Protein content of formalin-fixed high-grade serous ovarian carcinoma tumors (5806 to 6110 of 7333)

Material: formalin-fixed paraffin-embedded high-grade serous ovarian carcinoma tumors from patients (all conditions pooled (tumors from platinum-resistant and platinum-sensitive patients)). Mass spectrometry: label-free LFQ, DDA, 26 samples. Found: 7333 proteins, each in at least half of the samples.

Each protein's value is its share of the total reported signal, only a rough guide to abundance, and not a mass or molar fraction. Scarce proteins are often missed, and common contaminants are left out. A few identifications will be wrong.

SLC25A40 Mitochondrial glutathione transporter SLC25A40 [Q8TBP6]	3.3 ppm, detected in 25 of 26
TAF6L TAF6-like RNA polymerase II p300/CBP-associated factor-associated factor 65 kDa subunit 6L [Q9Y6J9]	3.3 ppm, detected in 24 of 26
MED30 Mediator of RNA polymerase II transcription subunit 30 [Q96HR3]	3.3 ppm, detected in 22 of 26
RXRB Retinoic acid receptor RXR-beta [P28702]	3.3 ppm, detected in 23 of 26
CHCHD7 Coiled-coil-helix-coiled-coil-helix domain-containing protein 7 [Q9BUK0]	3.3 ppm, detected in 21 of 26
APTX Aprataxin [Q7Z2E3]	3.3 ppm
IPO13 Importin-13 [O94829]	3.3 ppm, detected in 25 of 26
PCLAF PCNA-associated factor [Q15004]	3.3 ppm, detected in 21 of 26
PHKG2 Phosphorylase b kinase gamma catalytic chain, liver/testis isoform [P15735]	3.3 ppm, detected in 24 of 26
GNE Bifunctional UDP-N-acetylglucosamine 2-epimerase/N-acetylmannosamine kinase [Q9Y223]	3.3 ppm
MAP7D2 MAP7 domain-containing protein 2 [Q96T17]	3.3 ppm, detected in 18 of 26
CDCA5 Sororin [Q96FF9]	3.3 ppm, detected in 19 of 26
GPC6 Glypican-6 [Q9Y625]	3.3 ppm, detected in 25 of 26
MIER1 Mesoderm induction early response protein 1 [Q8N108]	3.3 ppm, detected in 24 of 26
USP34 Ubiquitin carboxyl-terminal hydrolase 34 [Q70CQ2]	3.3 ppm
NRP2 Neuropilin-2 [O60462]	3.3 ppm, detected in 21 of 26
BOD1 Biorientation of chromosomes in cell division protein 1 [Q96IK1]	3.3 ppm, detected in 20 of 26
AGFG2 Arf-GAP domain and FG repeat-containing protein 2 [O95081]	3.3 ppm, detected in 23 of 26
PLCH1 1-phosphatidylinositol 4,5-bisphosphate phosphodiesterase eta-1 [Q4KWH8]	3.3 ppm, detected in 25 of 26
POMGNT2 Protein O-linked-mannose beta-1,4-N-acetylglucosaminyltransferase 2 [Q8NAT1]	3.3 ppm, detected in 24 of 26
HDAC4 Histone deacetylase 4 [P56524]	3.3 ppm
GLT8D1 Glycosyltransferase 8 domain-containing protein 1 [Q68CQ7]	3.3 ppm, detected in 20 of 26
ZNG1A/ZNG1B/ZNG1E/… Zinc-regulated GTPase metalloprotein activator 1A [Q9BRT8]	3.3 ppm, detected in 25 of 26
IFT70A/IFT70B Intraflagellar transport protein 70A [Q86WT1]	3.3 ppm, detected in 22 of 26
TBPL1 TATA box-binding protein-like 1 [P62380]	3.3 ppm, detected in 23 of 26
SMG7 Nonsense-mediated mRNA decay factor SMG7 [Q92540]	3.2 ppm, detected in 23 of 26
TTC13 Tetratricopeptide repeat protein 13 [Q8NBP0]	3.2 ppm, detected in 25 of 26
JADE1 Protein Jade-1 [Q6IE81]	3.2 ppm, detected in 25 of 26
ABCA3 Phospholipid-transporting ATPase ABCA3 [Q99758]	3.2 ppm, detected in 19 of 26
GNAO1 Guanine nucleotide-binding protein G(o) subunit alpha [P09471]	3.2 ppm, detected in 18 of 26
LENG1 Leukocyte receptor cluster member 1 [Q96BZ8]	3.2 ppm, detected in 24 of 26
BAG4 BAG family molecular chaperone regulator 4 [O95429]	3.2 ppm
LTN1 E3 ubiquitin-protein ligase listerin [O94822]	3.2 ppm
C1orf50 Uncharacterized protein C1orf50 [Q9BV19]	3.2 ppm, detected in 24 of 26
GDPD1 Lysophospholipase D GDPD1 [Q8N9F7]	3.2 ppm, detected in 22 of 26
PLEKHF2 Pleckstrin homology domain-containing family F member 2 [Q9H8W4]	3.2 ppm, detected in 25 of 26
H7C417 CRAL-TRIO domain-containing protein	3.2 ppm, detected in 24 of 26
LAIR1 Leukocyte-associated immunoglobulin-like receptor 1 [Q6GTX8]	3.2 ppm, detected in 22 of 26
ZNF362 Zinc finger protein 362 [Q5T0B9]	3.2 ppm, detected in 24 of 26
PNPLA4 Patatin-like phospholipase domain-containing protein 4 [P41247]	3.2 ppm, detected in 21 of 26
APOL3 Apolipoprotein L3 [O95236]	3.2 ppm, detected in 25 of 26
PRTFDC1 Phosphoribosyltransferase domain-containing protein 1 [Q9NRG1]	3.2 ppm, detected in 18 of 26
ELN Elastin [P15502]	3.2 ppm
TDRD3 Tudor domain-containing protein 3 [Q9H7E2]	3.2 ppm, detected in 21 of 26
PSEN1 Presenilin-1 [P49768]	3.2 ppm, detected in 25 of 26
MAFG Transcription factor MafG [O15525]	3.2 ppm, detected in 25 of 26
FCGR3A/FCGR3B Low affinity immunoglobulin gamma Fc region receptor III-A [P08637]	3.2 ppm, detected in 22 of 26
LIPE Hormone-sensitive lipase [Q05469]	3.2 ppm
NME7 Nucleoside diphosphate kinase homolog 7 [Q9Y5B8]	3.2 ppm
SCAPER S phase cyclin A-associated protein in the endoplasmic reticulum [Q9BY12]	3.2 ppm, detected in 20 of 26
THADA tRNA (32-2'-O)-methyltransferase regulator THADA [Q6YHU6]	3.2 ppm, detected in 23 of 26
SPTY2D1 Protein SPT2 homolog [Q68D10]	3.2 ppm, detected in 19 of 26
GZMK Granzyme K [P49863]	3.2 ppm, detected in 21 of 26
INPP1 Inositol polyphosphate 1-phosphatase [P49441]	3.2 ppm, detected in 25 of 26
GPSM1 G-protein-signaling modulator 1 [Q86YR5]	3.2 ppm, detected in 22 of 26
DCHS1 Protocadherin-16 [Q96JQ0]	3.2 ppm, detected in 21 of 26
ABI3BP Target of Nesh-SH3 [Q7Z7G0]	3.2 ppm, detected in 24 of 26
AFF4 AF4/FMR2 family member 4 [Q9UHB7]	3.2 ppm, detected in 24 of 26
CACTIN Splicing factor Cactin [Q8WUQ7]	3.2 ppm, detected in 22 of 26
ZFYVE16 Zinc finger FYVE domain-containing protein 16 [Q7Z3T8]	3.2 ppm, detected in 25 of 26
PPP2R1B Serine/threonine-protein phosphatase 2A 65 kDa regulatory subunit A beta isoform [P30154]	3.2 ppm, detected in 20 of 26
TSEN54 tRNA-splicing endonuclease subunit Sen54 [Q7Z6J9]	3.2 ppm, detected in 25 of 26
OLFML2B Olfactomedin-like protein 2B [Q68BL8]	3.2 ppm, detected in 23 of 26
GZMA Granzyme A [P12544]	3.2 ppm, detected in 24 of 26
DHX33 ATP-dependent RNA helicase DHX33 [Q9H6R0]	3.2 ppm, detected in 24 of 26
BIRC2 Baculoviral IAP repeat-containing protein 2 [Q13490]	3.2 ppm, detected in 24 of 26
KIAA1143 Uncharacterized protein KIAA1143 [Q96AT1]	3.1 ppm, detected in 24 of 26
SMUG1 Single-strand selective monofunctional uracil DNA glycosylase [Q53HV7]	3.1 ppm, detected in 23 of 26
ZKSCAN1 Zinc finger protein with KRAB and SCAN domains 1 [P17029]	3.1 ppm, detected in 21 of 26
TBC1D1 TBC1 domain family member 1 [Q86TI0]	3.1 ppm, detected in 20 of 26
VPS37C Vacuolar protein sorting-associated protein 37C [A5D8V6]	3.1 ppm, detected in 23 of 26
AMT Aminomethyltransferase, mitochondrial [P48728]	3.1 ppm, detected in 25 of 26
CHAF1B Chromatin assembly factor 1 subunit B [Q13112]	3.1 ppm, detected in 22 of 26
TMED8 Protein TMED8 [Q6PL24]	3.1 ppm, detected in 22 of 26
JAK1 Tyrosine-protein kinase JAK1 [P23458]	3.1 ppm, detected in 25 of 26
EPSTI1 Epithelial-stromal interaction protein 1 [Q96J88]	3.1 ppm, detected in 24 of 26
CIP2A Protein CIP2A [Q8TCG1]	3.1 ppm, detected in 24 of 26
IRF6 Interferon regulatory factor 6 [O14896]	3.1 ppm
TAF5 Transcription initiation factor TFIID subunit 5 [Q15542]	3.1 ppm, detected in 21 of 26
MFSD1 Lysosomal dipeptide transporter MFSD1 [Q9H3U5]	3.1 ppm, detected in 25 of 26
MMP11 Stromelysin-3 [P24347]	3.1 ppm, detected in 23 of 26
VPS54 Vacuolar protein sorting-associated protein 54 [Q9P1Q0]	3.1 ppm, detected in 24 of 26
PEAK1 Inactive tyrosine-protein kinase PEAK1 [Q9H792]	3.1 ppm, detected in 22 of 26
PRR12 Proline-rich protein 12 [Q9ULL5]	3.1 ppm, detected in 20 of 26
PEX13 Peroxisomal membrane protein PEX13 [Q92968]	3.1 ppm, detected in 21 of 26
SS18L1 Calcium-responsive transactivator [O75177]	3.1 ppm, detected in 24 of 26
MPV17 Mitochondrial inner membrane protein Mpv17 [P39210]	3.1 ppm, detected in 24 of 26
CACUL1 CDK2-associated and cullin domain-containing protein 1 [Q86Y37]	3.1 ppm, detected in 24 of 26
IGLV4-69 Immunoglobulin lambda variable 4-69 [A0A075B6H9]	3.1 ppm, detected in 25 of 26
NAA30 N-alpha-acetyltransferase 30 [Q147X3]	3.1 ppm, detected in 23 of 26
PRRX1 Paired mesoderm homeobox protein 1 [P54821]	3.1 ppm, detected in 22 of 26
PRKRIP1 PRKR-interacting protein 1 [Q9H875]	3.1 ppm, detected in 23 of 26
STEEP1 STING ER exit protein [Q9H5V9]	3.1 ppm, detected in 25 of 26
KLHDC4 Kelch domain-containing protein 4 [Q8TBB5]	3.1 ppm, detected in 25 of 26
PPCDC Phosphopantothenoylcysteine decarboxylase [Q96CD2]	3.1 ppm, detected in 16 of 26
SLC38A10 Solute carrier family 38 member 10 [Q9HBR0]	3.1 ppm, detected in 23 of 26
FER Tyrosine-protein kinase Fer [P16591]	3.1 ppm, detected in 21 of 26
NCOA7 Nuclear receptor coactivator 7 [Q8NI08]	3.1 ppm, detected in 25 of 26
UNC93B1 Protein unc-93 homolog B1 [Q9H1C4]	3.1 ppm, detected in 23 of 26
SLC25A29 Mitochondrial basic amino acids transporter [Q8N8R3]	3.1 ppm, detected in 21 of 26
GTF2E2 Transcription initiation factor IIE subunit beta [P29084]	3.1 ppm, detected in 23 of 26
TWSG1 Twisted gastrulation protein homolog 1 [Q9GZX9]	3.1 ppm, detected in 23 of 26
GSTT1 Glutathione S-transferase theta-1 [P30711]	3.1 ppm, detected in 23 of 26
CMA1 Chymase [P23946]	3.1 ppm, detected in 23 of 26
ZNF592 Zinc finger protein 592 [Q92610]	3.1 ppm, detected in 22 of 26
NUF2 Kinetochore protein Nuf2 [Q9BZD4]	3.1 ppm, detected in 23 of 26
ADCK1 AarF domain-containing protein kinase 1 [Q86TW2]	3.1 ppm, detected in 24 of 26
BUB1B Mitotic checkpoint serine/threonine-protein kinase BUB1 beta [O60566]	3.1 ppm, detected in 20 of 26
CA3 Carbonic anhydrase 3 [P07451]	3 ppm, detected in 21 of 26
MT1H/MT1HL1 Metallothionein-1H [P80294]	3 ppm, detected in 23 of 26
GFPT2 Glutamine--fructose-6-phosphate aminotransferase [isomerizing] 2 [O94808]	3 ppm
MCEE Methylmalonyl-CoA epimerase, mitochondrial [Q96PE7]	3 ppm
MSL1 Male-specific lethal 1 homolog [Q68DK7]	3 ppm, detected in 22 of 26
PROSER2 Proline and serine-rich protein 2 [Q86WR7]	3 ppm, detected in 23 of 26
LETMD1 LETM1 domain-containing protein 1 [Q6P1Q0]	3 ppm, detected in 25 of 26
TTF2 Transcription termination factor 2 [Q9UNY4]	3 ppm, detected in 23 of 26
LILRB2 Leukocyte immunoglobulin-like receptor subfamily B member 2 [Q8N423]	3 ppm, detected in 21 of 26
POLE DNA polymerase epsilon catalytic subunit A [Q07864]	3 ppm, detected in 17 of 26
C5AR1 C5a anaphylatoxin chemotactic receptor 1 [P21730]	3 ppm, detected in 23 of 26
CASP2 Caspase-2 [P42575]	3 ppm, detected in 25 of 26
ANXA9 Annexin A9 [O76027]	3 ppm, detected in 23 of 26
TRPS1 Zinc finger transcription factor Trps1 [Q9UHF7]	3 ppm, detected in 19 of 26
DPAGT1 UDP-N-acetylglucosamine--dolichyl-phosphate N-acetylglucosaminephosphotransferase [Q9H3H5]	3 ppm, detected in 19 of 26
POLR3E DNA-directed RNA polymerase III subunit RPC5 [Q9NVU0]	3 ppm, detected in 24 of 26
TAOK2 Serine/threonine-protein kinase TAO2 [Q9UL54]	3 ppm
PALS1 Protein PALS1 [Q8N3R9]	3 ppm, detected in 22 of 26
XAF1 XIAP-associated factor 1 [Q6GPH4]	3 ppm, detected in 20 of 26
CGREF1 Cell growth regulator with EF hand domain protein 1 [Q99674]	3 ppm, detected in 24 of 26
CT45A1/CT45A3/CT45A7/… Cancer/testis antigen family 45 member A1 [Q5HYN5]	3 ppm, detected in 25 of 26
SPRYD7 SPRY domain-containing protein 7 [Q5W111]	3 ppm, detected in 25 of 26
CTIF CBP80/20-dependent translation initiation factor [O43310]	3 ppm, detected in 24 of 26
ZFP36L1 mRNA decay activator protein ZFP36L1 [Q07352]	3 ppm, detected in 22 of 26
KLC3 Kinesin light chain 3 [Q6P597]	3 ppm, detected in 19 of 26
ALKBH4 Alpha-ketoglutarate-dependent dioxygenase alkB homolog 4 [Q9NXW9]	3 ppm, detected in 24 of 26
ELF2 ETS-related transcription factor Elf-2 [Q15723]	3 ppm, detected in 25 of 26
SNCA Alpha-synuclein [P37840]	3 ppm, detected in 23 of 26
GPR107 Protein GPR107 [Q5VW38]	3 ppm
QSOX2 Sulfhydryl oxidase 2 [Q6ZRP7]	3 ppm, detected in 21 of 26
SPG11 Spatacsin [Q96JI7]	3 ppm
ITPR1 Inositol 1,4,5-trisphosphate-gated calcium channel ITPR1 [Q14643]	3 ppm, detected in 24 of 26
STK11IP Serine/threonine-protein kinase 11-interacting protein [Q8N1F8]	3 ppm, detected in 25 of 26
PEG10 Retrotransposon-derived protein PEG10 [Q86TG7]	3 ppm, detected in 23 of 26
MTG1 Mitochondrial ribosome-associated GTPase 1 [Q9BT17]	3 ppm, detected in 25 of 26
ITGA7 Integrin alpha-7 [Q13683]	3 ppm, detected in 24 of 26
FOXP4 Forkhead box protein P4 [Q8IVH2]	3 ppm, detected in 24 of 26
CRELD1 Protein disulfide isomerase CRELD1 [Q96HD1]	3 ppm, detected in 24 of 26
ARMC9 LisH domain-containing protein ARMC9 [Q7Z3E5]	3 ppm, detected in 25 of 26
UBE2E2/UBE2E3 Ubiquitin-conjugating enzyme E2 E2 [Q96LR5]	3 ppm, detected in 22 of 26
NAT1 Arylamine N-acetyltransferase 1 [P18440]	3 ppm, detected in 24 of 26
SERPINA5 Plasma serine protease inhibitor [P05154]	2.9 ppm, detected in 23 of 26
STX16 Syntaxin-16 [O14662]	2.9 ppm, detected in 25 of 26
TFAP4 Transcription factor AP-4 [Q01664]	2.9 ppm, detected in 22 of 26
GNG7 Guanine nucleotide-binding protein G(I)/G(S)/G(O) subunit gamma-7 [O60262]	2.9 ppm, detected in 23 of 26
FAS Tumor necrosis factor receptor superfamily member 6 [P25445]	2.9 ppm, detected in 21 of 26
ZNF316 Zinc finger protein 316 [A6NFI3]	2.9 ppm, detected in 25 of 26
TTC5 Tetratricopeptide repeat protein 5 [Q8N0Z6]	2.9 ppm, detected in 20 of 26
FAM98C Protein FAM98C [Q17RN3]	2.9 ppm, detected in 23 of 26
EYA3 Protein phosphatase EYA3 [Q99504]	2.9 ppm, detected in 19 of 26
ZYG11B Protein zyg-11 homolog B [Q9C0D3]	2.9 ppm, detected in 23 of 26
YIPF2 Protein YIPF2 [Q9BWQ6]	2.9 ppm, detected in 17 of 26
VPS13A Intermembrane lipid transfer protein VPS13A [Q96RL7]	2.9 ppm, detected in 24 of 26
PIK3CB Phosphatidylinositol 4,5-bisphosphate 3-kinase catalytic subunit beta isoform [P42338]	2.9 ppm, detected in 24 of 26
P2RX4 P2X purinoceptor 4 [Q99571]	2.9 ppm, detected in 23 of 26
NHLRC3 NHL repeat-containing protein 3 [Q5JS37]	2.9 ppm, detected in 23 of 26
NTM Neurotrimin [Q9P121]	2.9 ppm, detected in 20 of 26
ENO3 Beta-enolase [P13929]	2.9 ppm, detected in 15 of 26
ANKRD22 Ankyrin repeat domain-containing protein 22 [Q5VYY1]	2.9 ppm, detected in 23 of 26
SLC7A5 Large neutral amino acids transporter small subunit 1 [Q01650]	2.9 ppm, detected in 20 of 26
HIRIP3 HIRA-interacting protein 3 [Q9BW71]	2.9 ppm, detected in 21 of 26
XPA DNA repair protein complementing XP-A cells [P23025]	2.9 ppm, detected in 22 of 26
TOPBP1 DNA topoisomerase 2-binding protein 1 [Q92547]	2.9 ppm, detected in 20 of 26
GLUD2 Glutamate dehydrogenase 2, mitochondrial [P49448]	2.9 ppm, detected in 21 of 26
BOLA1 BolA-like protein 1 [Q9Y3E2]	2.9 ppm, detected in 22 of 26
CAMKK2 Calcium/calmodulin-dependent protein kinase kinase 2 [Q96RR4]	2.9 ppm, detected in 25 of 26
TERF2 Telomeric repeat-binding factor 2 [Q15554]	2.9 ppm, detected in 22 of 26
CTDSP1 Carboxy-terminal domain RNA polymerase II polypeptide A small phosphatase 1 [Q9GZU7]	2.9 ppm
TREX1 Three-prime repair exonuclease 1 [Q9NSU2]	2.9 ppm, detected in 22 of 26
MSRA Mitochondrial peptide methionine sulfoxide reductase [Q9UJ68]	2.9 ppm, detected in 23 of 26
PDRG1 p53 and DNA damage-regulated protein 1 [Q9NUG6]	2.9 ppm, detected in 22 of 26
CCDC59 Thyroid transcription factor 1-associated protein 26 [Q9P031]	2.9 ppm, detected in 20 of 26
AURKB Aurora kinase B [Q96GD4]	2.9 ppm, detected in 25 of 26
CHUK Inhibitor of nuclear factor kappa-B kinase subunit alpha [O15111]	2.9 ppm, detected in 24 of 26
INPP5B Type II inositol 1,4,5-trisphosphate 5-phosphatase [P32019]	2.9 ppm, detected in 20 of 26
YEATS2 YEATS domain-containing protein 2 [Q9ULM3]	2.9 ppm, detected in 22 of 26
MANBA Beta-mannosidase [O00462]	2.9 ppm, detected in 24 of 26
FGFR2 Fibroblast growth factor receptor 2 [P21802]	2.9 ppm, detected in 22 of 26
DMD Dystrophin [P11532]	2.8 ppm
UBAP1 Ubiquitin-associated protein 1 [Q9NZ09]	2.8 ppm, detected in 24 of 26
TSR2 Pre-rRNA-processing protein TSR2 homolog [Q969E8]	2.8 ppm, detected in 25 of 26
SELENOM Selenoprotein M [Q8WWX9]	2.8 ppm, detected in 23 of 26
MYO10 Unconventional myosin-X [Q9HD67]	2.8 ppm, detected in 21 of 26
ASAP3 Arf-GAP with SH3 domain, ANK repeat and PH domain-containing protein 3 [Q8TDY4]	2.8 ppm
CLC Galectin-10 [Q05315]	2.8 ppm, detected in 17 of 26
PAN3 PAN2-PAN3 deadenylation complex subunit PAN3 [Q58A45]	2.8 ppm, detected in 24 of 26
KCTD15 BTB/POZ domain-containing protein KCTD15 [Q96SI1]	2.8 ppm
RPS6KB1 Ribosomal protein S6 kinase beta-1 [P23443]	2.8 ppm, detected in 23 of 26
JMJD1C Probable JmjC domain-containing histone demethylation protein 2C [Q15652]	2.8 ppm, detected in 25 of 26
ANAPC10 Anaphase-promoting complex subunit 10 [Q9UM13]	2.8 ppm, detected in 19 of 26
FES Tyrosine-protein kinase Fes/Fps [P07332]	2.8 ppm
MID1 E3 ubiquitin-protein ligase Midline-1 [O15344]	2.8 ppm, detected in 23 of 26
ATPAF2 ATP synthase mitochondrial F1 complex assembly factor 2 [Q8N5M1]	2.8 ppm, detected in 23 of 26
RCOR2 REST corepressor 2 [Q8IZ40]	2.8 ppm, detected in 25 of 26
RMC1 Regulator of MON1-CCZ1 complex [Q96DM3]	2.8 ppm, detected in 25 of 26
PLEKHA7 Pleckstrin homology domain-containing family A member 7 [Q6IQ23]	2.8 ppm, detected in 23 of 26
RALBP1 RalA-binding protein 1 [Q15311]	2.8 ppm, detected in 23 of 26
DYM Dymeclin [Q7RTS9]	2.8 ppm, detected in 23 of 26
FAM177A1 Protein FAM177A1 [Q8N128]	2.8 ppm, detected in 24 of 26
AMZ2 Archaemetzincin-2 [Q86W34]	2.8 ppm
FAM8A1 Protein FAM8A1 [Q9UBU6]	2.8 ppm, detected in 25 of 26
AHR Aryl hydrocarbon receptor [P35869]	2.8 ppm, detected in 25 of 26
ST3GAL1 CMP-N-acetylneuraminate-beta-galactosamide-alpha-2,3-sialyltransferase 1 [Q11201]	2.8 ppm, detected in 24 of 26
ARHGAP8 Rho GTPase-activating protein 8 [P85298]	2.8 ppm, detected in 22 of 26
RANBP6 Ran-binding protein 6 [O60518]	2.8 ppm, detected in 25 of 26
PAPOLG Poly(A) polymerase gamma [Q9BWT3]	2.8 ppm, detected in 16 of 26
MED11 Mediator of RNA polymerase II transcription subunit 11 [Q9P086]	2.8 ppm, detected in 20 of 26
MAP3K2 Mitogen-activated protein kinase kinase kinase 2 [Q9Y2U5]	2.8 ppm, detected in 25 of 26
ZMYND11 Zinc finger MYND domain-containing protein 11 [Q15326]	2.8 ppm, detected in 24 of 26
EEF2K Eukaryotic elongation factor 2 kinase [O00418]	2.8 ppm, detected in 23 of 26
PDCD2L Programmed cell death protein 2-like [Q9BRP1]	2.8 ppm, detected in 24 of 26
IL1RAP Interleukin-1 receptor accessory protein [Q9NPH3]	2.8 ppm, detected in 25 of 26
NSD2 Histone-lysine N-methyltransferase NSD2 [O96028]	2.7 ppm, detected in 17 of 26
DOK1 Docking protein 1 [Q99704]	2.7 ppm, detected in 23 of 26
ACBD7 Acyl-CoA-binding domain-containing protein 7 [Q8N6N7]	2.7 ppm, detected in 21 of 26
CILP2 Cartilage intermediate layer protein 2 [Q8IUL8]	2.7 ppm, detected in 17 of 26
POLRMT DNA-directed RNA polymerase, mitochondrial [O00411]	2.7 ppm, detected in 23 of 26
MAPKAPK3 MAP kinase-activated protein kinase 3 [Q16644]	2.7 ppm, detected in 18 of 26
MOB3A MOB kinase activator 3A [Q96BX8]	2.7 ppm, detected in 24 of 26
PTPN7 Tyrosine-protein phosphatase non-receptor type 7 [P35236]	2.7 ppm, detected in 21 of 26
ACOT11 Acyl-coenzyme A thioesterase 11 [Q8WXI4]	2.7 ppm, detected in 13 of 26
PXK PX domain-containing protein kinase-like protein [Q7Z7A4]	2.7 ppm, detected in 16 of 26
STK17B Serine/threonine-protein kinase 17B [O94768]	2.7 ppm, detected in 24 of 26
C6orf47 Uncharacterized protein C6orf47 [O95873]	2.7 ppm, detected in 18 of 26
NADK NAD kinase [O95544]	2.7 ppm, detected in 21 of 26
AP3B2 AP-3 complex subunit beta-2 [Q13367]	2.7 ppm, detected in 21 of 26
CALCOCO1 Calcium-binding and coiled-coil domain-containing protein 1 [Q9P1Z2]	2.7 ppm, detected in 20 of 26
GGT7 Glutathione hydrolase 7 [Q9UJ14]	2.7 ppm, detected in 25 of 26
NFKBIB NF-kappa-B inhibitor beta [Q15653]	2.7 ppm
LPGAT1 Acyl-CoA:lysophosphatidylglycerol acyltransferase 1 [Q92604]	2.7 ppm
DFFB DNA fragmentation factor subunit beta [O76075]	2.7 ppm, detected in 23 of 26
NEMP1 Nuclear envelope integral membrane protein 1 [O14524]	2.7 ppm, detected in 24 of 26
RNF123 E3 ubiquitin-protein ligase RNF123 [Q5XPI4]	2.7 ppm, detected in 25 of 26
MEA1 Male-enhanced antigen 1 [Q16626]	2.7 ppm, detected in 23 of 26
HSD17B7 3-keto-steroid reductase/17-beta-hydroxysteroid dehydrogenase 7 [P56937]	2.7 ppm, detected in 24 of 26
KLF5 Krueppel-like factor 5 [Q13887]	2.7 ppm, detected in 21 of 26
CA9 Carbonic anhydrase 9 [Q16790]	2.7 ppm, detected in 21 of 26
CASC3 Protein CASC3 [O15234]	2.7 ppm, detected in 25 of 26
TAMM41 Phosphatidate cytidylyltransferase, mitochondrial [Q96BW9]	2.7 ppm, detected in 24 of 26
KCTD14 BTB/POZ domain-containing protein KCTD14 [Q9BQ13]	2.7 ppm, detected in 21 of 26
CORO2A Coronin-2A [Q92828]	2.7 ppm, detected in 21 of 26
FBXO7 F-box only protein 7 [Q9Y3I1]	2.7 ppm, detected in 21 of 26
A0A0G2JPN2	2.7 ppm, detected in 19 of 26
RAPGEF1 Rap guanine nucleotide exchange factor 1 [Q13905]	2.7 ppm, detected in 25 of 26
ARHGEF11 Rho guanine nucleotide exchange factor 11 [O15085]	2.7 ppm, detected in 22 of 26
YBX2 Y-box-binding protein 2 [Q9Y2T7]	2.7 ppm, detected in 17 of 26
TSPAN14 Tetraspanin-14 [Q8NG11]	2.7 ppm, detected in 25 of 26
MTIF3 Translation initiation factor IF-3, mitochondrial [Q9H2K0]	2.7 ppm
PYGM Glycogen phosphorylase, muscle form [P11217]	2.6 ppm, detected in 21 of 26
SMARCD3 SWI/SNF-related matrix-associated actin-dependent regulator of chromatin subfamily D member 3 [Q6STE5]	2.6 ppm, detected in 20 of 26
UEVLD Ubiquitin-conjugating enzyme E2 variant 3 [Q8IX04]	2.6 ppm, detected in 24 of 26
FAM133B/FAM133A Protein FAM133B [Q5BKY9]	2.6 ppm, detected in 22 of 26
PHF21A PHD finger protein 21A [Q96BD5]	2.6 ppm, detected in 23 of 26
NSMCE4A Non-structural maintenance of chromosomes element 4 homolog A [Q9NXX6]	2.6 ppm, detected in 25 of 26
MPC2 Mitochondrial pyruvate carrier 2 [O95563]	2.6 ppm
MGP Matrix Gla protein [P08493]	2.6 ppm, detected in 16 of 26
SEMA4B Semaphorin-4B [Q9NPR2]	2.6 ppm, detected in 22 of 26
CRTC2 CREB-regulated transcription coactivator 2 [Q53ET0]	2.6 ppm, detected in 25 of 26
CNTN1 Contactin-1 [Q12860]	2.6 ppm, detected in 18 of 26
ICMT Protein-S-isoprenylcysteine O-methyltransferase [O60725]	2.6 ppm, detected in 23 of 26
SUPT20H Transcription factor SPT20 homolog [Q8NEM7]	2.6 ppm, detected in 25 of 26
UBL3 Ubiquitin-like protein 3 [O95164]	2.6 ppm, detected in 20 of 26
EFNB1 Ephrin-B1 [P98172]	2.6 ppm
PIGU GPI-anchor transamidase component PIGU [Q9H490]	2.6 ppm, detected in 24 of 26
PLA2G4A Cytosolic phospholipase A2 [P47712]	2.6 ppm, detected in 24 of 26
TTC17 Tetratricopeptide repeat protein 17 [Q96AE7]	2.6 ppm, detected in 24 of 26
MARVELD1 MARVEL domain-containing protein 1 [Q9BSK0]	2.6 ppm, detected in 24 of 26
HIRA Protein HIRA [P54198]	2.6 ppm, detected in 23 of 26
FBXW8 F-box/WD repeat-containing protein 8 [Q8N3Y1]	2.6 ppm, detected in 22 of 26
POLR3F DNA-directed RNA polymerase III subunit RPC6 [Q9H1D9]	2.6 ppm
GPAT4 Glycerol-3-phosphate acyltransferase 4 [Q86UL3]	2.6 ppm, detected in 23 of 26
SLC39A10 Zinc transporter ZIP10 [Q9ULF5]	2.6 ppm, detected in 24 of 26
SVIP Small VCP/p97-interacting protein [Q8NHG7]	2.6 ppm, detected in 21 of 26
HPS5 BLOC-2 complex member HPS5 [Q9UPZ3]	2.6 ppm
NR2C1 Nuclear receptor subfamily 2 group C member 1 [P13056]	2.6 ppm, detected in 14 of 26
HEATR5A HEAT repeat-containing protein 5A [Q86XA9]	2.6 ppm
COL8A2 Collagen alpha-2(VIII) chain [P25067]	2.6 ppm, detected in 17 of 26
ELL RNA polymerase II elongation factor ELL [P55199]	2.6 ppm, detected in 14 of 26
RAD1 Cell cycle checkpoint protein RAD1 [O60671]	2.6 ppm, detected in 20 of 26
CAMLG Guided entry of tail-anchored proteins factor CAMLG [P49069]	2.5 ppm, detected in 22 of 26
CCDC91 Coiled-coil domain-containing protein 91 [Q7Z6B0]	2.5 ppm
USP3 Ubiquitin carboxyl-terminal hydrolase 3 [Q9Y6I4]	2.5 ppm, detected in 18 of 26
NCS1 Neuronal calcium sensor 1 [P62166]	2.5 ppm, detected in 20 of 26
GAB2 GRB2-associated-binding protein 2 [Q9UQC2]	2.5 ppm
TRAPPC10 Trafficking protein particle complex subunit 10 [P48553]	2.5 ppm, detected in 19 of 26
ESPL1 Separin [Q14674]	2.5 ppm, detected in 21 of 26
ZCCHC17 Zinc finger CCHC domain-containing protein 17 [Q9NP64]	2.5 ppm, detected in 20 of 26
TOP3B DNA topoisomerase 3-beta-1 [O95985]	2.5 ppm, detected in 23 of 26
CTU2 Cytoplasmic tRNA 2-thiolation protein 2 [Q2VPK5]	2.5 ppm, detected in 25 of 26
ZNF219 Zinc finger protein 219 [Q9P2Y4]	2.5 ppm, detected in 24 of 26
GRK6 G protein-coupled receptor kinase 6 [P43250]	2.5 ppm, detected in 21 of 26
VTCN1 V-set domain-containing T-cell activation inhibitor 1 [Q7Z7D3]	2.5 ppm, detected in 19 of 26
SELENOP Selenoprotein P [P49908]	2.5 ppm, detected in 21 of 26
C1QTNF5 Complement C1q tumor necrosis factor-related protein 5 [Q9BXJ0]	2.5 ppm, detected in 24 of 26
RAP1GAP Rap1 GTPase-activating protein 1 [P47736]	2.5 ppm, detected in 21 of 26
NOMO1 BOS complex subunit NOMO1 [Q15155]	2.5 ppm
MED8 Mediator of RNA polymerase II transcription subunit 8 [Q96G25]	2.5 ppm, detected in 22 of 26